## PC 18:0_20:1

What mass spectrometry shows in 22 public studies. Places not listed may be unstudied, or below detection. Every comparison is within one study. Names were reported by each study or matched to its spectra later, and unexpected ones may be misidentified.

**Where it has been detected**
• blood plasma (Homo sapiens); 5 studies
• heart (Mus musculus); 2 studies
• brain (Mus musculus); 2 studies
• basal ganglia (Mus musculus); 2 studies
• cerebellum (Mus musculus); 2 studies
• cerebral cortex (Mus musculus); 2 studies
• hippocampus (Mus musculus); 2 studies
• hypothalamus (Mus musculus); 2 studies
• medulla (Mus musculus); 2 studies
• midbrain (Mus musculus); 2 studies
• pons (Mus musculus); 2 studies
• thalamus (Mus musculus); 2 studies
• liver (Mus musculus); 2 studies
• tongue (Homo sapiens); 1 study
• subcutaneous adipose tissue (Homo sapiens); 1 study
• visceral adipose tissue (Homo sapiens); 1 study
• MDA-MB-231 cells (Homo sapiens); 1 study
• HCT116 spheroids (Homo sapiens); 1 study
• HT-29 spheroids (Homo sapiens); 1 study
• MCF-7 cells (Homo sapiens); 1 study
• T-47D cells (Homo sapiens); 1 study
• A549 cells (Homo sapiens); 1 study
• eye (Mus musculus); 1 study
• kidney (Mus musculus); 1 study
• bone marrow-derived macrophages (Mus musculus); 1 study
• olfactory bulb (Mus musculus); 1 study
• cultured cells (Mycoplasma mycoides); 1 study
• white adipose tissue (Myotis lucifugus); 1 study
• optic tectum (Xenopus laevis); 1 study

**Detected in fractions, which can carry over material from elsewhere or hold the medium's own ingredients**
• heart, mitochondria (Mus musculus); 1 study

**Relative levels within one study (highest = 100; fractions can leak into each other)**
• Mus musculus: medulla 100, cerebellum 89, pons 86, thalamus 68, down to hippocampus 22

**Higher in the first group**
• TLR2 ligand (48 h) vs untreated [bone marrow-derived macrophages from male C57BL/6J mice]: 1.8-fold (n=4)
• TLR3 ligand (48 h) vs untreated [bone marrow-derived macrophages from male C57BL/6J mice]: 1.7-fold (n=4)
• TLR4 ligand (48 h) vs untreated [bone marrow-derived macrophages from male C57BL/6J mice]: 3-fold (n=4)
• TLR7 ligand (48 h) vs untreated [bone marrow-derived macrophages from male C57BL/6J mice]: 2.4-fold (n=4)
• TLR9 ligand (48 h) vs untreated [bone marrow-derived macrophages from male C57BL/6J mice]: 2.1-fold (n=4)
• TLR3 ligand (24 h) vs untreated [bone marrow-derived macrophages differentiated in culture from C57BL/6J mice]: 1.5-fold (n=4)
• TLR4 ligand (24 h) vs untreated [bone marrow-derived macrophages differentiated in culture from C57BL/6J mice]: 1.8-fold (n=4)
• TLR2 ligand (48 h) vs untreated [bone marrow-derived macrophages differentiated in culture from C57BL/6J mice]: 2-fold (n=4)
• TLR4 ligand (48 h) vs untreated [bone marrow-derived macrophages differentiated in culture from C57BL/6J mice]: 2.7-fold (n=4); this study has 2 more such comparisons
• TLR2 ligand (48 h) vs untreated, wild type [bone marrow-derived macrophages from C57BL/6J mice]: 2.2-fold (n=4)
• TLR3 ligand (48 h) vs untreated, wild type [bone marrow-derived macrophages from C57BL/6J mice]: 1.7-fold (n=3)
• TLR4 ligand (48 h) vs untreated, wild type [bone marrow-derived macrophages from C57BL/6J mice]: 3.1-fold (n=4)
• TLR2 ligand (48 h) vs untreated, TRIF knockout [bone marrow-derived macrophages from C57BL/6J mice]: 1.8-fold (n=4); this study has 2 more such comparisons
• TLR2 ligand (48 h) vs untreated [bone marrow-derived macrophages from C57BL/6J mice]: 1.8-fold (n=4)
• TLR3 ligand (48 h) vs untreated [bone marrow-derived macrophages from C57BL/6J mice]: 1.8-fold (n=4)
• TLR4 ligand (48 h) vs untreated [bone marrow-derived macrophages from C57BL/6J mice]: 3.4-fold (n=4)
• TLR7 ligand (48 h) vs untreated [bone marrow-derived macrophages from C57BL/6J mice]: 2.6-fold (n=4); this study has 2 more such comparisons
• TLR3 ligand vs untreated [bone marrow-derived macrophages from C57BL/6J mice, wild-type]: 1.8-fold (n=4)
• TLR4 ligand vs untreated [bone marrow-derived macrophages from C57BL/6J mice, wild-type]: 2.4-fold (n=4)
• TLR4 ligand plus interferon-gamma vs untreated [bone marrow-derived macrophages from C57BL/6J mice, wild-type]: 3-fold (n=4)
• TLR4 ligand vs untreated, in IFNAR knockout cells [bone marrow-derived macrophages from C57BL/6J mice, IFNAR knockout]: 2-fold (n=4)
• TLR4 ligand plus interferon-gamma vs untreated, in IFNAR knockout cells [bone marrow-derived macrophages from C57BL/6J mice, IFNAR knockout]: 2-fold (n=4)
• radioresistant vs parental cells [human MDA-MB-231 breast cancer cells]: 1.7-fold (n=5)
• oral squamous cell carcinoma vs healthy contralateral tongue tissue [tongue epithelial tissue of oral cancer patients]: 1.9-fold (n=10)

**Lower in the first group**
• giredestrant (14 days) vs DMSO [human MCF-7 breast cancer cells]: 1.5-fold (n=4)
• giredestrant (1 nM, 7 days) vs DMSO [human T-47D breast cancer cells]: 1.5-fold (n=4)
• giredestrant plus palbociclib (7 days) vs DMSO [human T-47D breast cancer cells]: 1.9-fold (n=4)
• obese vs lean, visceral depot [visceral white adipose tissue pools from humans]: 2-fold (n=3)

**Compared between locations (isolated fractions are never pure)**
• cerebellum vs cerebral cortex [brain regions of 92-week-old wild-type C57BL/6N mice]: 2.3-fold higher (n=16)